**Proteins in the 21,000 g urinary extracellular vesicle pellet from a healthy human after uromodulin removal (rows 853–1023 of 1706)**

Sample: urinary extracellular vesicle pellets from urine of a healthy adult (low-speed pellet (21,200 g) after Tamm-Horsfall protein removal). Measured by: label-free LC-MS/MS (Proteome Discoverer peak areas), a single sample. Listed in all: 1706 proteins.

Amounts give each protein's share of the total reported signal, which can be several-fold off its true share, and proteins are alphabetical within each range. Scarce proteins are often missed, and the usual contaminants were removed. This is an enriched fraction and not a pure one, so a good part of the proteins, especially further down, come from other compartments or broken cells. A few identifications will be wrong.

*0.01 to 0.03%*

| symbol | protein id | name |
| --- | --- | --- |
| ACP1 | P24666 | Low molecular weight phosphotyrosine protein phosphatase |
| ADH6 | P28332 | Alcohol dehydrogenase 6 |
| AHSG | P02765 | Alpha-2-HS-glycoprotein |
| AOX1 | Q06278 | Aldehyde oxidase |
| AP2B1 | P63010 | AP-2 complex subunit beta |
| APCS | P02743 | Serum amyloid P-component |
| APEH | P13798 | Acylamino-acid-releasing enzyme |
| APPL2 | Q8NEU8 | DCC-interacting protein 13-beta |
| ARHGAP18 | Q8N392 | Rho GTPase-activating protein 18 |
| ARL13B | Q3SXY8 | ADP-ribosylation factor-like protein 13B |
| ARL15 | A0A087WUW9 | ADP-ribosylation factor-like protein 15 |
| ARMT1 | Q9H993 | Damage-control phosphatase ARMT1 |
| ARPC1B | C9JEY1 | Actin-related protein 2/3 complex subunit 1B |
| ARPC5L | Q9BPX5 | Actin-related protein 2/3 complex subunit 5-like protein |
| ASL | P04424 | Argininosuccinate lyase |
| B4GALT1 | P15291 | Beta-1,4-galactosyltransferase 1 |
| BIN1 | O00499 | Myc box-dependent-interacting protein 1 |
| BPNT1 | O95861 | 3'(2'),5'-bisphosphate nucleotidase 1 |
| C3 | P01024 | Complement C3 |
| CACNA2D1 | P54289 | Voltage-dependent calcium channel subunit alpha-2/delta-1 |
| CALR | P27797 | Calreticulin |
| CAMP | P49913 | Cathelicidin antimicrobial peptide |
| CCNY | Q8ND76 | Cyclin-Y |
| CHMP4A | Q9BY43 | Charged multivesicular body protein 4a |
| CHP1 | Q99653 | Calcineurin B homologous protein 1 |
| COASY | Q13057 | Bifunctional coenzyme A synthase |
| CPN2 | P22792 | Carboxypeptidase N subunit 2 |
| CRACR2A | Q9BSW2 | EF-hand calcium-binding domain-containing protein 4B |
| CTNNB1 | A0A2R8Y804 | Catenin beta-1 |
| CTSA | P10619 | Lysosomal protective protein |
| CTTN | Q14247 | Src substrate cortactin |
| CUTA | O60888 | Protein CutA |
| DAB2 | P98082 | Disabled homolog 2 |
| DCDC2 | Q9UHG0 | Doublecortin domain-containing protein 2 |
| DMXL1 | Q9Y485 | DmX-like protein 1 |
| DNAJA1 | P31689 | DnaJ homolog subfamily A member 1 |
| DNAJA2 | O60884 | DnaJ homolog subfamily A member 2 |
| DPP3 | Q9NY33 | Dipeptidyl peptidase 3 |
| EEF1G | P26641 | Elongation factor 1-gamma |
| EPPK1 | A0A075B730 | Epiplakin |
| FAH | P16930 | Fumarylacetoacetase |
| FLOT2 | J3QLD9 | Flotillin |
| GALE | Q14376 | UDP-glucose 4-epimerase |
| GBE1 | Q04446 | 1,4-alpha-glucan-branching enzyme |
| GCLC | P48506 | Glutamate--cysteine ligase catalytic subunit |
| GK | P32189 | Glycerol kinase |
| GMPPA | Q96IJ6 | Mannose-1-phosphate guanylyltransferase regulatory subunit alpha |
| GMPPB | Q9Y5P6 | Mannose-1-phosphate guanylyltransferase catalytic subunit beta |
| GNG10 | P50151 | Guanine nucleotide-binding protein G(I)/G(S)/G(O) subunit gamma-10 |
| GNMT | Q14749 | Glycine N-methyltransferase |
| GPC6 | Q9Y625 | Glypican-6 |
| GRB2 | P62993 | Growth factor receptor-bound protein 2 |
| H3-3B | K7EMV3 | Histone H3 |
| HAGH | H3BPK3 | Hydroxyacylglutathione hydrolase, mitochondrial |
| HINT3 | Q9NQE9 | Adenosine 5'-monophosphoramidase HINT3 |
| HLA-A | P04439 | HLA class I histocompatibility antigen, A alpha chain |
| HLA-C | P10321 | HLA class I histocompatibility antigen, C alpha chain |
| HSPA4 | P34932 | Heat shock 70 kDa protein 4 |
| IFT25 | Q9Y547 | Intraflagellar transport protein 25 homolog |
| IGKV3D-11 | A0A0A0MRZ8 | Immunoglobulin kappa variable 3D-11 |
| JCHAIN | P01591 | Immunoglobulin J chain |
| JUP | P14923 | Junction plakoglobin |
| KCTD12 | Q96CX2 | BTB/POZ domain-containing protein KCTD12 |
| KPNB1 | Q14974 | Importin subunit beta-1 |
| LPL | P06858 | Lipoprotein lipase |
| LRRC57 | Q8N9N7 | Leucine-rich repeat-containing protein 57 |
| LYPLAL1 | Q5VWZ2 | Lysophospholipase-like protein 1 |
| MAP2K1 | Q02750 | Dual specificity mitogen-activated protein kinase kinase 1 |
| MAP2K2 | P36507 | Dual specificity mitogen-activated protein kinase kinase 2 |
| MAT2B | Q9NZL9 | Methionine adenosyltransferase 2 subunit beta |
| MEAK7 | Q6P9B6 | MTOR-associated protein MEAK7 |
| MMRN2 | Q9H8L6 | Multimerin-2 |
| MOB1B | Q7L9L4 | MOB kinase activator 1B |
| MSRA | Q9UJ68 | Mitochondrial peptide methionine sulfoxide reductase |
| MVP | Q14764 | Major vault protein |
| MYO5C | Q9NQX4 | Unconventional myosin-Vc |
| MYOC | Q99972 | Myocilin |
| NAPRT | Q6XQN6 | Nicotinate phosphoribosyltransferase |
| NCALD | P61601 | Neurocalcin-delta |
| NDRG2 | G3V4S9 | Protein NDRG2 |
| NQO2 | Q5TD07 | Ribosyldihydronicotinamide dehydrogenase [quinone] |
| NSFL1C | Q9UNZ2 | NSFL1 cofactor p47 |
| NUDT5 | Q9UKK9 | ADP-sugar pyrophosphatase |
| OCC1 | Q8TAD7 | Overexpressed in colon carcinoma 1 protein |
| OLA1 | Q9NTK5 | Obg-like ATPase 1 |
| P4HB | P07237 | Protein disulfide-isomerase |
| PABPC1 | A0A087WTT1 | Polyadenylate-binding protein |
| PAFAH1B3 | Q15102 | Platelet-activating factor acetylhydrolase IB subunit alpha1 |
| PAICS | P22234 | Bifunctional phosphoribosylaminoimidazole carboxylase/phosphoribosylaminoimidazole succinocarboxamide synthetase |
| PCK2 | Q16822 | Phosphoenolpyruvate carboxykinase [GTP], mitochondrial |
| PCYT2 | Q99447 | Ethanolamine-phosphate cytidylyltransferase |
| PDLIM5 | Q96HC4 | PDZ and LIM domain protein 5 |
| PFKM | P08237 | ATP-dependent 6-phosphofructokinase, muscle type |
| PGM2 | Q96G03 | Phosphopentomutase |
| PIP4K2C | Q8TBX8 | Phosphatidylinositol 5-phosphate 4-kinase type-2 gamma |
| PITPNA | F5GWE5 | Phosphatidylinositol transfer protein alpha isoform |
| PLSCR1 | C9J7K9 | Phospholipid scramblase |
| PM20D2 | Q8IYS1 | Xaa-Arg dipeptidase |
| PPP2R2A | A0A590UJJ1 | Serine/threonine-protein phosphatase 2A 55 kDa regulatory subunit B |
| PPP3R1 | F6U1T9 | Calcineurin subunit B type 1 |
| PREP | A0A499FJL1 | Prolyl endopeptidase |
| PRKCD | Q05655 | Protein kinase C delta type |
| PRXL2B | A0A2P0CTH9 | Prostamide/prostaglandin F synthase |
| PSAT1 | Q9Y617 | Phosphoserine aminotransferase |
| PSMB5 | P28074 | Proteasome subunit beta type-5 |
| PSMC2 | P35998 | 26S proteasome regulatory subunit 7 |
| PSMC4 | P43686 | 26S proteasome regulatory subunit 6B |
| PSMD11 | O00231 | 26S proteasome non-ATPase regulatory subunit 11 |
| PSMD12 | O00232 | 26S proteasome non-ATPase regulatory subunit 12 |
| PSMD13 | Q9UNM6 | 26S proteasome non-ATPase regulatory subunit 13 |
| PSMD6 | Q15008 | 26S proteasome non-ATPase regulatory subunit 6 |
| PURA | Q00577 | Transcriptional activator protein Pur-alpha |
| QPRT | Q15274 | Nicotinate-nucleotide pyrophosphorylase [carboxylating] |
| RAB23 | Q9ULC3 | Ras-related protein Rab-23 |
| RAD23A | K7ENJ0 | UV excision repair protein RAD23 homolog A |
| RAD23B | P54727 | UV excision repair protein RAD23 homolog B |
| RANBP1 | P43487 | Ran-specific GTPase-activating protein |
| RHOF | Q9HBH0 | Rho-related GTP-binding protein RhoF |
| RNF13 | O43567 | E3 ubiquitin-protein ligase RNF13 |
| RPL14 | E7EPB3 | 60S ribosomal protein L14 |
| RPS6KA1 | E9PGT3 | Ribosomal protein S6 kinase |
| RPSA | C9J9K3 | 40S ribosomal protein SA |
| SCPEP1 | Q9HB40 | Retinoid-inducible serine carboxypeptidase |
| SEC14L2 | O76054 | SEC14-like protein 2 |
| SEPTIN2 | B5MCX3 | Septin-2 |
| SEPTIN7 | G3V1Q4 | Septin-7 |
| SFRP1 | Q8N474 | Secreted frizzled-related protein 1 |
| SH3GL1 | Q99961 | Endophilin-A2 |
| SLC44A2 | Q8IWA5 | Choline transporter-like protein 2 |
| SLC5A1 | P13866 | Sodium/glucose cotransporter 1 |
| SMIM24 | O75264 | Small integral membrane protein 24 |
| SNX1 | H0YK42 | Sorting nexin-1 |
| SNX3 | O60493 | Sorting nexin-3 |
| STAM2 | O75886 | Signal transducing adapter molecule 2 |
| STAMBP | O95630 | STAM-binding protein |
| STAT3 | P40763 | Signal transducer and activator of transcription 3 |
| STK39 | Q9UEW8 | STE20/SPS1-related proline-alanine-rich protein kinase |
| SULT1C2 | B8ZZF7 | Sulfotransferase |
| TAOK2 | Q9UL54 | Serine/threonine-protein kinase TAO2 |
| TARS1 | P26639 | Threonine--tRNA ligase 1, cytoplasmic |
| TMBIM1 | Q969X1 | Protein lifeguard 3 |
| TNFSF10 | P50591 | Tumor necrosis factor ligand superfamily member 10 |
| TPPP3 | Q9BW30 | Tubulin polymerization-promoting protein family member 3 |
| TSN | H7C1D4 | Translin |
| UBXN6 | Q9BZV1 | UBX domain-containing protein 6 |
| UCHL5 | Q5LJB0 | Ubiquitin carboxyl-terminal hydrolase |
| UEVLD | Q8IX04 | Ubiquitin-conjugating enzyme E2 variant 3 |
| VPS29 | Q9UBQ0 | Vacuolar protein sorting-associated protein 29 |
| WWP1 | Q9H0M0 | NEDD4-like E3 ubiquitin-protein ligase WWP1 |
| XPNPEP1 | Q5T6H7 | Xaa-Pro aminopeptidase 1 |

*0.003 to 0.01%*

| gene | accession | name |
| --- | --- | --- |
| BGN | P21810 | Biglycan |
| BLVRA | P53004 | Biliverdin reductase A |
| DARS1 | P14868 | Aspartate--tRNA ligase, cytoplasmic |
| EFHD2 | Q96C19 | EF-hand domain-containing protein D2 |
| ERP44 | Q9BS26 | Endoplasmic reticulum resident protein 44 |
| GPC3 | P51654 | Glypican-3 |
| GSTT2B | Q6ICJ4 | Em:AP000351.3 protein |
| MFGE8 | Q08431 | Lactadherin |
| MPO | P05164 | Myeloperoxidase |
| NAGK | C9JEV6 | N-acetyl-D-glucosamine kinase |
| PLA2G2A | A0A3B3IRX2 | Phospholipase A(2) |
| PRKCI | P41743 | Protein kinase C iota type |
| RPLP2 | P05387 | Large ribosomal subunit protein P2 |
| SCRN2 | J3QRJ1 | Secernin-2 |
| SEPTIN11 | D6RGI3 | Septin 11, isoform CRA_b |
| SPPL2A | H0YNA7 | Signal peptide peptidase-like 2A |
| ST3GAL6 | C9J480 | Type 2 lactosamine alpha-2,3-sialyltransferase |
| TMEM30B | Q3MIR4 | Cell cycle control protein 50B |
| UFM1 | P61960 | Ubiquitin-fold modifier 1 |
| UGT2B7 | P16662 | UDP-glucuronosyltransferase 2B7 |
| VPS36 | Q86VN1 | Vacuolar protein-sorting-associated protein 36 |